Title: PUF3 mRNA-binding protein PUF3, Saccharomyces cerevisiae

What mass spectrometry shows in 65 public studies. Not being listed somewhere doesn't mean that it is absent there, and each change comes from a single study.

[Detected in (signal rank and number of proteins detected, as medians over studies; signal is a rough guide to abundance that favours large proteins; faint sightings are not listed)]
- cultured cells: rank 1300 of 3500 (54 studies, middle half 970 to 1600)
- colonies: rank 1200 of 2500 (1 study)
- meiotic cells: rank 1400 of 2600 (1 study)

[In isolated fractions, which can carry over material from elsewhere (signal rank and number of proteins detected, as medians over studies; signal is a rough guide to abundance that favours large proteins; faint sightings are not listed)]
- cultured cells, vacuoles: rank 320 of 2000 (1 study)
- cultured cells, chromatin: rank 570 of 4300 (2 studies, 480 to 660)
- cultured cells, carbonate-washed membranes: rank 480 of 2900 (1 study)
- cultured cells, crude membranes: rank 550 of 3500 (1 study)
- cultured cells, ribosomes: rank 540 of 1900 (1 study)
- cultured cells, mitochondria: rank 820 of 3000 (1 study)
- cultured cells, insoluble fraction: rank 900 of 3300 (1 study)
- cultured cells, 12,000 g pellet: rank 1000 of 3600 (1 study)
- cultured cells, 6,000 g pellet: rank 1100 of 4000 (1 study)
- cultured cells, 1,000 g pellet: rank 1100 of 3900 (1 study)
- cultured cells, 3,000 g pellet: rank 1200 of 3900 (1 study)

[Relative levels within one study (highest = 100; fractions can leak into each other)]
- fractions of cultured cells: 1,000 g pellet 100, 3,000 g pellet 99, 6,000 g pellet 86, 12,000 g pellet 74, down to cytosol 5

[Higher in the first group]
- 37 °C for 60 min vs 25 °C, Hsf1-depleted Msn2/4-deleted cells — Saccharomyces cerevisiae cells — 1.5x (n=3)
- ethanol vs glucose as carbon source, wild type — Saccharomyces cerevisiae cells — 2x (n=4)
- oleate vs glucose as carbon source — whole cells of Saccharomyces cerevisiae strain BY4741 — 2.5x (n=4)

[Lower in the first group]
- 46 °C for 10 min vs 25 °C — soluble fraction of Saccharomyces cerevisiae cultures — 3.2x (n=3)
- nitrogen limitation (C/N 30) vs carbon limitation — Saccharomyces cerevisiae chemostat cultures at dilution rate 0.2 per hour — 1.7x (n=2)
- nitrogen limitation (C/N 50) vs carbon limitation — Saccharomyces cerevisiae chemostat cultures at dilution rate 0.2 per hour — 2.2x (n=2)
- nitrogen limitation (C/N 115) vs carbon limitation — Saccharomyces cerevisiae chemostat cultures at dilution rate 0.2 per hour — 3.3x (n=2)
- 2 h recovery vs YPE growth, wild type — Saccharomyces cerevisiae cells — 1.8x (n=3)
- desiccated and rehydrated soluble fraction vs total lysate — clarified lysate of Saccharomyces cerevisiae BY4742 cells from log-phase culture — 2.4x (n=3)

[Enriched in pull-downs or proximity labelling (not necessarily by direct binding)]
- Mcm4-GFP pull-down vs untagged control, both with MMS — GFP-trap pull-downs from Saccharomyces cerevisiae W303 cells — 3x (n=3)

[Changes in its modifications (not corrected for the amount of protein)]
- S117 phosphorylation (Q07807): nitrogen starvation vs exponential growth, wild type — Saccharomyces cerevisiae wild-type cells grown in synthetic dextrose complete medium — 2.7x lower (n=6)
- S120 phosphorylation (Q07807): nitrogen starvation vs exponential growth, wild type — Saccharomyces cerevisiae wild-type cells grown in synthetic dextrose complete medium — 3.3x lower (n=6)
- S151 phosphorylation (Q07807): nitrogen starvation vs exponential growth, wild type — Saccharomyces cerevisiae wild-type cells grown in synthetic dextrose complete medium — 2.5x lower (n=6)
- S188 phosphorylation (Q07807): nitrogen starvation vs exponential growth, wild type — Saccharomyces cerevisiae wild-type cells grown in synthetic dextrose complete medium — 2.4x lower (n=6)
- S199 phosphorylation (Q07807): rapamycin for 1 h vs untreated, in npr1 deletion cells — Saccharomyces cerevisiae cells grown in synthetic dextrose complete medium — 2.7x higher (n=3)
- S203 phosphorylation (Q07807): rapamycin for 1 h vs untreated, in npr1 deletion cells — Saccharomyces cerevisiae cells grown in synthetic dextrose complete medium — 3.5x higher (n=3)
- S203 phosphorylation (Q07807): PKA inhibitor vs untreated, in exponential growth — Saccharomyces cerevisiae cells grown in SD medium — 3.7x higher (n=3)
- S203 phosphorylation (Q07807): 8 days of starvation vs exponential growth, both untreated — Saccharomyces cerevisiae cells grown in SD medium — 4.6x higher (n=3)
- S203 phosphorylation (Q07807): heat shock vs exponential growth, both untreated — Saccharomyces cerevisiae cells grown in SD medium — 3x lower (n=3)
- S205 phosphorylation (Q07807): rapamycin for 1 h vs untreated, in npr1 deletion cells — Saccharomyces cerevisiae cells grown in synthetic dextrose complete medium — 2.9x lower (n=3)
- S207 phosphorylation (Q07807): rapamycin for 1 h vs untreated, in npr1 deletion cells — Saccharomyces cerevisiae cells grown in synthetic dextrose complete medium — 1.5x lower (n=3)
- S207 phosphorylation (Q07807): 8 days of starvation vs exponential growth, both untreated — Saccharomyces cerevisiae cells grown in SD medium — 1.8x higher (n=3)
- S207 phosphorylation (Q07807): heat shock vs exponential growth, both untreated — Saccharomyces cerevisiae cells grown in SD medium — 2.3x lower (n=3)
- S207 phosphorylation (Q07807): nitrogen starvation vs exponential growth, wild type — Saccharomyces cerevisiae wild-type cells grown in synthetic dextrose complete medium — 3.3x lower (n=6)
- S207 phosphorylation (Q07807): starvation vs exponential growth — Saccharomyces cerevisiae BY4741 cells — 3.5x higher (n=2)
- S210 phosphorylation (Q07807): 8 days of starvation vs exponential growth, both untreated — Saccharomyces cerevisiae cells grown in SD medium — 13x lower (n=3)
- S247 phosphorylation (Q07807): nitrogen starvation vs exponential growth, wild type — Saccharomyces cerevisiae wild-type cells grown in synthetic dextrose complete medium — 1.9x higher (n=6)
- S255 phosphorylation (Q07807): nitrogen starvation vs exponential growth, wild type — Saccharomyces cerevisiae wild-type cells grown in synthetic dextrose complete medium — 3.4x lower (n=6)
- S515 phosphorylation (Q07807): 8 days of starvation vs exponential growth, both untreated — Saccharomyces cerevisiae cells grown in SD medium — 1.7x higher (n=3)
- S515 phosphorylation (Q07807): starvation vs exponential growth — Saccharomyces cerevisiae BY4741 cells — 1.6x higher (n=2)
- S86 phosphorylation (Q07807): rim15 deletion vs wild type, both treated with rapamycin for 1 h — Saccharomyces cerevisiae cells grown in synthetic dextrose complete medium — 3.5x lower (n=3)
- S86 phosphorylation (Q07807): 8 days of starvation vs exponential growth, both untreated — Saccharomyces cerevisiae cells grown in SD medium — quantified only in exponential untreated (n=3)
- S86 phosphorylation (Q07807): heat shock vs exponential growth, both untreated — Saccharomyces cerevisiae cells grown in SD medium — quantified only in exponential untreated (n=3)
- S86 phosphorylation (Q07807): nitrogen starvation vs exponential growth, wild type — Saccharomyces cerevisiae wild-type cells grown in synthetic dextrose complete medium — 4.4x lower (n=6)
- T213 phosphorylation (Q07807): nitrogen starvation vs exponential growth, wild type — Saccharomyces cerevisiae wild-type cells grown in synthetic dextrose complete medium — 1.6x lower (n=6)
- T89 phosphorylation (Q07807): 8 days of starvation vs exponential growth, both untreated — Saccharomyces cerevisiae cells grown in SD medium — quantified only in exponential untreated (n=3)
- T89 phosphorylation (Q07807): heat shock vs exponential growth, both untreated — Saccharomyces cerevisiae cells grown in SD medium — quantified only in exponential untreated (n=3)
- T89 phosphorylation (Q07807): nitrogen starvation vs exponential growth, wild type — Saccharomyces cerevisiae wild-type cells grown in synthetic dextrose complete medium — 3.5x lower (n=6)
- T95 phosphorylation (Q07807): nitrogen starvation vs exponential growth, wild type — Saccharomyces cerevisiae wild-type cells grown in synthetic dextrose complete medium — 1.6x lower (n=6)